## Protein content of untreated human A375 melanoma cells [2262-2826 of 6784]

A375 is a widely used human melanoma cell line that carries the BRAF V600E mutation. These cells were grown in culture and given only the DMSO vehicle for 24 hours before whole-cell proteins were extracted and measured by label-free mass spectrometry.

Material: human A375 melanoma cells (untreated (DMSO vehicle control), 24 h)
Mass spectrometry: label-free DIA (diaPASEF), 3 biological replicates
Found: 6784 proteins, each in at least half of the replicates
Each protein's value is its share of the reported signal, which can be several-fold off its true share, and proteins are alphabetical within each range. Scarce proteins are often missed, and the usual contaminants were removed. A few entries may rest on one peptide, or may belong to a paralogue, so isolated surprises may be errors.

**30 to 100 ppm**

| Symbol | Accession |
| --- | --- |
| AATF | Q9NY61 |
| ABCD4 | O14678 |
| ABCF3 | Q9NUQ8 |
| ABHD12 | Q8N2K0 |
| ABITRAM | Q9NX38 |
| ABR | Q12979 |
| ABRAXAS2 | Q15018 |
| ACAT1 | P24752 |
| ACBD6 | Q9BR61 |
| ACO2 | Q99798 |
| ACOT9 | Q9Y305 |
| ACP2 | P11117 |
| ACTN3 | Q08043 |
| ACTR1A | P61163 |
| ACY1 | Q03154 |
| ADAM10 | O14672 |
| ADD1 | P35611 |
| ADGRG1 | Q9Y653 |
| ADK | P55263 |
| ADO | Q96SZ5 |
| AFAP1 | Q8N556 |
| AFG2A | Q8NB90 |
| AGGF1 | Q8N302 |
| AGPS | O00116 |
| AK4 | P27144 |
| AKAP8L | Q9ULX6 |
| ALKBH3 | Q96Q83 |
| ANAPC13 | Q9BS18 |
| ANKRD17 | O75179 |
| ANPEP | P15144 |
| ANXA4 | P09525 |
| ANXA7 | P20073 |
| AP2A1 | O95782 |
| APIP | Q96GX9 |
| APOE | P02649 |
| APOO | Q9BUR5 |
| AQR | O60306 |
| ARHGEF7 | Q14155 |
| ARK2N | Q96B23 |
| ARMC6 | Q6NXE6 |
| ASPM | Q8IZT6 |
| ATN1 | P54259 |
| ATP5MF | P56134 |
| ATP6V0A1 | Q93050 |
| ATP6V1B2 | P21281 |
| ATXN10 | Q9UBB4 |
| ATXN7L3B | Q96GX2 |
| AUP1 | Q9Y679 |
| BAD | Q92934 |
| BAG1 | Q99933 |
| BBX | Q8WY36 |
| BCKDHA | P12694 |
| BCL10 | O95999 |
| BCL9 | O00512 |
| BCR | P11274 |
| BICD2 | Q8TD16 |
| BLOC1S5 | Q8TDH9 |
| BLVRA | P53004 |
| BORCS7 | Q96B45 |
| BPNT1 | O95861 |
| BRD2 | P25440 |
| BSDC1 | Q9NW68 |
| CALCOCO1 | Q9P1Z2 |
| CAMK2D | Q13557 |
| CAPN1 | P07384 |
| CAPN7 | Q9Y6W3 |
| CASC3 | O15234 |
| CASP7 | P55210 |
| CBLL1 | Q75N03 |
| CC2D1B | Q5T0F9 |
| CCDC97 | Q96F63 |
| CD109 | Q6YHK3 |
| CDC123 | O75794 |
| CDC42EP3 | Q9UKI2 |
| CDC42EP4 | Q9H3Q1 |
| CDCA3 | Q99618 |
| CDCA7L | Q96GN5 |
| CDCA8 | Q53HL2 |
| CDK2 | P24941 |
| CDK5 | Q00535 |
| CDK6 | Q00534 |
| CDK9 | P50750 |
| CDKL5 | O76039 |
| CDKN2AIP | Q9NXV6 |
| CELSR1 | Q9NYQ6 |
| CENPB | P07199 |
| CENPF | P49454 |
| CENPU | Q71F23 |
| CEP250 | Q9BV73 |
| CEP41 | Q9BYV8 |
| CEP55 | Q53EZ4 |
| CEP85 | Q6P2H3 |
| CHAF1A | Q13111 |
| CHCHD7 | Q9BUK0 |
| CHMP1A | Q9HD42 |
| CHMP3 | Q9Y3E7 |
| CIAO2A | Q9H5X1 |
| CKAP2 | Q8WWK9 |
| CKB | P12277 |
| CKS2 | P33552 |
| CLPB | Q9H078 |
| CNTLN | Q9NXG0 |
| COA3 | Q9Y2R0 |
| COMMD9 | Q9P000 |
| COPS3 | Q9UNS2 |
| COPS4 | Q9BT78 |
| COPS8 | Q99627 |
| COPZ1 | P61923 |
| CPSF4 | O95639 |
| CPT2 | P23786 |
| CRBN | Q96SW2 |
| CRK | P46108 |
| CRNKL1 | Q9BZJ0 |
| CROCC | Q5TZA2 |
| CST3 | P01034 |
| CTDNEP1 | O95476 |
| CTTNBP2NL | Q9P2B4 |
| CUEDC1 | Q9NWM3 |
| CUEDC2 | Q9H467 |
| CUL3 | Q13618 |
| CWC25 | Q9NXE8 |
| CYB5B | O43169 |
| CYFIP1 | Q7L576 |
| CYLD | Q9NQC7 |
| CYRIB | Q9NUQ9 |
| DAP3 | P51398 |
| DCPS | Q96C86 |
| DCTN3 | O75935 |
| DCUN1D1 | Q96GG9 |
| DDI2 | Q5TDH0 |
| DDX54 | Q8TDD1 |
| DDX56 | Q9NY93 |
| DIS3 | Q9Y2L1 |
| DLAT | P10515 |
| DNAJB14 | Q8TBM8 |
| DNAJC11 | Q9NVH1 |
| DNAJC3 | Q13217 |
| DNPEP | Q9ULA0 |
| DRG2 | P55039 |
| DUS3L | Q96G46 |
| DUSP3 | P51452 |
| DYNC1I2 | Q13409 |
| E2F4 | Q16254 |
| EAPP | Q56P03 |
| ECE1 | P42892 |
| EED | O75530 |
| EHD1 | Q9H4M9 |
| EI24 | O14681 |
| ELL | P55199 |
| ELP1 | O95163 |
| EMC2 | Q15006 |
| ENO2 | P09104 |
| ENSA | O43768 |
| EPN2 | O95208 |
| EPS8 | Q12929 |
| ERLIN2 | O94905 |
| ESCO2 | Q56NI9 |
| EXOSC1 | Q9Y3B2 |
| EXOSC10 | Q01780 |
| EXOSC4 | Q9NPD3 |
| EXOSC8 | Q96B26 |
| F11R | Q9Y624 |
| FABP6 | P51161 |
| FAF1 | Q9UNN5 |
| FAM120A | Q9NZB2 |
| FAM193A | P78312 |
| FARSA | Q9Y285 |
| FBXO38 | Q6PIJ6 |
| FDPS | P14324 |
| FHIP2A | Q5W0V3 |
| FHL3 | Q13643 |
| FIS1 | Q9Y3D6 |
| FKBP7 | Q9Y680 |
| FLII | Q13045 |
| FMNL2 | Q96PY5 |
| FNBP4 | Q8N3X1 |
| FOXJ3 | Q9UPW0 |
| FRMD4A | Q9P2Q2 |
| FXR2 | P51116 |
| FYCO1 | Q9BQS8 |
| FYTTD1 | Q96QD9 |
| GAMT | Q14353 |
| GAPVD1 | Q14C86 |
| GATC | O43716 |
| GBA1 | P04062 |
| GCLC | P48506 |
| GCLM | P48507 |
| GEMIN6 | Q8WXD5 |
| GFPT1 | Q06210 |
| GINS3 | Q9BRX5 |
| GLS | O94925 |
| GNA11 | P29992 |
| GNA13 | Q14344 |
| GNL1 | P36915 |
| GNL2 | Q13823 |
| GOLGA2 | Q08379 |
| GOLGB1 | Q14789 |
| GOLPH3 | Q9H4A6 |
| GPATCH2 | Q9NW75 |
| GPHN | Q9NQX3 |
| GPS1 | Q13098 |
| GRIPAP1 | Q4V328 |
| GSK3B | P49841 |
| GSKIP | Q9P0R6 |
| GSPT1 | P15170 |
| GTF3C5 | Q9Y5Q8 |
| GUK1 | Q16774 |
| GULP1 | Q9UBP9 |
| GYG1 | P46976 |
| HAUS8 | Q9BT25 |
| HINT1 | P49773 |
| HLA-B | P01889 |
| HMBS | P08397 |
| HMG20A | Q9NP66 |
| HMGN1 | P05114 |
| HMGN5 | P82970 |
| HMMR | O75330 |
| HOMER2 | Q9NSB8 |
| HOMER3 | Q9NSC5 |
| HPDL | Q96IR7 |
| HSP90AB2P | Q58FF8 |
| HSPA14 | Q0VDF9 |
| HSPA2 | P54652 |
| HYPK | Q9NX55 |
| ID1 | P41134 |
| IDH2 | P48735 |
| IDH3B | O43837 |
| IFT56 | A0AVF1 |
| IFT74 | Q96LB3 |
| IGF2BP3 | O00425 |
| INF2 | Q27J81 |
| INPPL1 | O15357 |
| IPO8 | O15397 |
| IREB2 | P48200 |
| IRF2BP1 | Q8IU81 |
| ISCA2 | Q86U28 |
| IST1 | P53990 |
| ITGA1 | P56199 |
| ITPA | Q9BY32 |
| ITPR3 | Q14573 |
| JAK1 | P23458 |
| JAK2 | O60674 |
| KATNB1 | Q9BVA0 |
| KCT2 | Q8NC54 |
| KIAA0586 | Q9BVV6 |
| KIF14 | Q15058 |
| KIF20B | Q96Q89 |
| KIF21A | Q7Z4S6 |
| KIN | O60870 |
| KLHL11 | Q9NVR0 |
| KNL1 | Q8NG31 |
| KPNA2 | P52292 |
| KPNA3 | O00505 |
| LAS1L | Q9Y4W2 |
| LCMT1 | Q9UIC8 |
| LGALS3BP | Q08380 |
| LPXN | O60711 |
| LRRC40 | Q9H9A6 |
| LRWD1 | Q9UFC0 |
| M6PR | P20645 |
| MAK16 | Q9BXY0 |
| MAP1S | Q66K74 |
| MAP2K1 | Q02750 |
| MAP2K6 | P52564 |
| MAP7 | Q14244 |
| MAPK3 | P27361 |
| MAPRE1 | Q15691 |
| MCMBP | Q9BTE3 |
| MEAF6 | Q9HAF1 |
| MECOM | Q03112 |
| MED10 | Q9BTT4 |
| MED15 | Q96RN5 |
| MED16 | Q9Y2X0 |
| MED29 | Q9NX70 |
| MED30 | Q96HR3 |
| MELTF | P08582 |
| MEPCE | Q7L2J0 |
| METAP2 | P50579 |
| METTL1 | Q9UBP6 |
| METTL13 | Q8N6R0 |
| MIER1 | Q8N108 |
| MKLN1 | Q9UL63 |
| MLEC | Q14165 |
| MMS22L | Q6ZRQ5 |
| MNAT1 | P51948 |
| MOB4 | Q9Y3A3 |
| MOGS | Q13724 |
| MORF4L1 | Q9UBU8 |
| MPG | P29372 |
| MPHOSPH10 | O00566 |
| MPHOSPH6 | Q99547 |
| MPHOSPH8 | Q99549 |
| MRE11 | P49959 |
| MRI1 | Q9BV20 |
| MRM3 | Q9HC36 |
| MRPL16 | Q9NX20 |
| MRPL46 | Q9H2W6 |
| MRPL47 | Q9HD33 |
| MRPL9 | Q9BYD2 |
| MRPS11 | P82912 |
| MRPS26 | Q9BYN8 |
| MRPS30 | Q9NP92 |
| MTCH2 | Q9Y6C9 |
| MTR | Q99707 |
| MTREX | P42285 |
| MTX2 | O75431 |
| MYO18A | Q92614 |
| MYO1B | O43795 |
| MYO5C | Q9NQX4 |
| NACA4P | Q9BZK3 |
| NADK2 | Q4G0N4 |
| NAF1 | Q96HR8 |
| NAGPA | Q9UK23 |
| NAMPT | P43490 |
| NCAPG | Q9BPX3 |
| NCBP2 | P52298 |
| NCEH1 | Q6PIU2 |
| NCOA6 | Q14686 |
| NDUFA13 | Q9P0J0 |
| NDUFA9 | Q16795 |
| NDUFAF8 | A1L188 |
| NDUFB8 | O95169 |
| NECAP2 | Q9NVZ3 |
| NFATC2 | Q13469 |
| NFKBIB | Q15653 |
| NGFR | P08138 |
| NIP7 | Q9Y221 |
| NIPSNAP1 | Q9BPW8 |
| NKD2 | Q969F2 |
| NKRF | O15226 |
| NLRP5 | P59047 |
| NOC3L | Q8WTT2 |
| NOL3 | O60936 |
| NOP14 | P78316 |
| NOPCHAP1 | Q8N5I9 |
| NPTN | Q9Y639 |
| NRBF2 | Q96F24 |
| NRF1 | Q16656 |
| NSMCE3 | Q96MG7 |
| NUBP2 | Q9Y5Y2 |
| NUDCD3 | Q8IVD9 |
| NUP107 | P57740 |
| NUP155 | O75694 |
| NUP35 | Q8NFH5 |
| NUP37 | Q8NFH4 |
| NUP43 | Q8NFH3 |
| NUP54 | Q7Z3B4 |
| NUP88 | Q99567 |
| NXF1 | Q9UBU9 |
| NYNRIN | Q9P2P1 |
| OS9 | Q13438 |
| OSBP | P22059 |
| OSTM1 | Q86WC4 |
| OXCT1 | P55809 |
| P3H1 | Q32P28 |
| P4HA1 | P13674 |
| PACSIN2 | Q9UNF0 |
| PAPSS2 | O95340 |
| PARP4 | Q9UKK3 |
| PBXIP1 | Q96AQ6 |
| PCBP4 | P57723 |
| PDCD10 | Q9BUL8 |
| PDCD4 | Q53EL6 |
| PDCL | Q13371 |
| PDCL3 | Q9H2J4 |
| PDE12 | Q6L8Q7 |
| PDHX | O00330 |
| PDP1 | Q9P0J1 |
| PDS5B | Q9NTI5 |
| PDZD11 | Q5EBL8 |
| PEF1 | Q9UBV8 |
| PFKM | P08237 |
| PGRMC2 | O15173 |
| PHF14 | O94880 |
| PHIP | Q8WWQ0 |
| PHRF1 | Q9P1Y6 |
| PIK3C3 | Q8NEB9 |
| PITPNB | P48739 |
| PITPNC1 | Q9UKF7 |
| PJA2 | O43164 |
| PKIG | Q9Y2B9 |
| PKN2 | Q16513 |
| PLAT | P00750 |
| PLIN2 | Q99541 |
| PLXNB2 | O15031 |
| PMF1 | Q6P1K2 |
| PML | P29590 |
| PMPCB | O75439 |
| POLA1 | P09884 |
| POLD3 | Q15054 |
| POLR2D | O15514 |
| POLR2L | P62875 |
| POLR2M | P0CAP2 |
| PON2 | Q15165 |
| POTEE | Q6S8J3 |
| PPP1CA | P62136 |
| PPP1CC | P36873 |
| PPP1R14B | Q96C90 |
| PPP1R2 | P41236 |
| PPP1R7 | Q15435 |
| PREB | Q9HCU5 |
| PRKAA1 | Q13131 |
| PRKD1 | Q15139 |
| PTPN11 | Q06124 |
| PUM1 | Q14671 |
| PYCR2 | Q96C36 |
| PYGO2 | Q9BRQ0 |
| RAB2A | P61019 |
| RAB3GAP2 | Q9H2M9 |
| RABEP2 | Q9H5N1 |
| RAPGEF6 | Q8TEU7 |
| RBBP9 | O75884 |
| RBIS | Q8N0T1 |
| RBM12B | Q8IXT5 |
| RBM34 | P42696 |
| RBMS2 | Q15434 |
| RBMX2 | Q9Y388 |
| RECQL4 | O94761 |
| REPIN1 | Q9BWE0 |
| RFC3 | P40938 |
| RFC5 | P40937 |
| RICTOR | Q6R327 |
| RIF1 | Q5UIP0 |
| RMI1 | Q9H9A7 |
| RNASEH2A | O75792 |
| RNF20 | Q5VTR2 |
| RNF40 | O75150 |
| RPA1 | P27694 |
| RPL26 | P61254 |
| RPP25 | Q9BUL9 |
| RPRD1A | Q96P16 |
| RPS15 | P62841 |
| RRP8 | O43159 |
| RRP9 | O43818 |
| RSRC1 | Q96IZ7 |
| RUFY1 | Q96T51 |
| SAP130 | Q9H0E3 |
| SART3 | Q15020 |
| SBDS | Q9Y3A5 |
| SBNO1 | A3KN83 |
| SCRIB | Q14160 |
| SDHA | P31040 |
| SEC24A | O95486 |
| SEC62 | Q99442 |
| SETD7 | Q8WTS6 |
| SFSWAP | Q12872 |
| SH3GLB1 | Q9Y371 |
| SHPK | Q9UHJ6 |
| SLC16A1 | P53985 |
| SLC1A4 | P43007 |
| SLC20A1 | Q8WUM9 |
| SLC25A11 | Q02978 |
| SLC25A13 | Q9UJS0 |
| SLC25A4 | P12235 |
| SLC44A1 | Q8WWI5 |
| SLC5A6 | Q9Y289 |
| SLU7 | O95391 |
| SMARCA4 | P51532 |
| SMC3 | Q9UQE7 |
| SMTN | P53814 |
| SNAP23 | O00161 |
| SNIP1 | Q8TAD8 |
| SNRNP27 | Q8WVK2 |
| SNRPA | P09012 |
| SNRPD1 | P62314 |
| SNTB2 | Q13425 |
| SNX2 | O60749 |
| SON | P18583 |
| SPATA33 | Q96N06 |
| SPC24 | Q8NBT2 |
| SPDL1 | Q96EA4 |
| SPECC1L | Q69YQ0 |
| SPRED1 | Q7Z699 |
| SPTLC1 | O15269 |
| SQOR | Q9Y6N5 |
| SRFBP1 | Q8NEF9 |
| SRP54 | P61011 |
| SRSF8 | Q9BRL6 |
| SSR3 | Q9UNL2 |
| SSR4 | P51571 |
| ST3GAL4 | Q11206 |
| STAMBPL1 | Q96FJ0 |
| STK10 | O94804 |
| STK24 | Q9Y6E0 |
| STRN | O43815 |
| STRN4 | Q9NRL3 |
| STT3B | Q8TCJ2 |
| STX12 | Q86Y82 |
| STX7 | O15400 |
| SUGP2 | Q8IX01 |
| SUMO3 | P55854 |
| SUN1 | O94901 |
| SURF6 | O75683 |
| SYNE2 | Q8WXH0 |
| TACC2 | O95359 |
| TADA3 | O75528 |
| TAF1D | Q9H5J8 |
| TASOR | Q9UK61 |
| TAX1BP1 | Q86VP1 |
| TAX1BP3 | O14907 |
| TEX264 | Q9Y6I9 |
| TFPT | P0C1Z6 |
| THOC1 | Q96FV9 |
| THOP1 | P52888 |
| TIA1 | P31483 |
| TIAL1 | Q01085 |
| TIGD1 | Q96MW7 |
| TIMM21 | Q9BVV7 |
| TIMM9 | Q9Y5J7 |
| TIMP3 | P35625 |
| TJP2 | Q9UDY2 |
| TM9SF2 | Q99805 |
| TMED5 | Q9Y3A6 |
| TMEM106B | Q9NUM4 |
| TMEM30A | Q9NV96 |
| TMX2 | Q9Y320 |
| TNC | P24821 |
| TNFRSF10B | O14763 |
| TP53BP1 | Q12888 |
| TRAFD1 | O14545 |
| TRAPPC10 | P48553 |
| TRIM25 | Q14258 |
| TRIP10 | Q15642 |
| TRIP11 | Q15643 |
| TRIP6 | Q15654 |
| TSC22D4 | Q9Y3Q8 |
| TSEN34 | Q9BSV6 |
| TSN | Q15631 |
| TSNAX | Q99598 |
| TSR2 | Q969E8 |
| TST | Q16762 |
| TTC9C | Q8N5M4 |
| TTI1 | O43156 |
| TUBGCP2 | Q9BSJ2 |
| TUBGCP5 | Q96RT8 |
| TWF2 | Q6IBS0 |
| TXN2 | Q99757 |
| UBE2G1 | P62253 |
| UBE2Z | Q9H832 |
| UBL7 | Q96S82 |
| UBQLN2 | Q9UHD9 |
| UBR5 | O95071 |
| UCK2 | Q9BZX2 |
| UFC1 | Q9Y3C8 |
| UGGT1 | Q9NYU2 |
| UMPS | P11172 |
| UQCR10 | Q9UDW1 |
| URI1 | O94763 |
| USP32 | Q8NFA0 |
| USP39 | Q53GS9 |
| UTP11 | Q9Y3A2 |
| VPS29 | Q9UBQ0 |
| WDR33 | Q9C0J8 |
| WDR75 | Q8IWA0 |
| WIZ | O95785 |
| XPNPEP1 | Q9NQW7 |
| YARS2 | Q9Y2Z4 |
| YME1L1 | Q96TA2 |
| ZC3H13 | Q5T200 |
| ZC3H8 | Q8N5P1 |
| ZC3HAV1 | Q7Z2W4 |
| ZDHHC13 | Q8IUH4 |
| ZEB1 | P37275 |
| ZMAT2 | Q96NC0 |
| ZNF787 | Q6DD87 |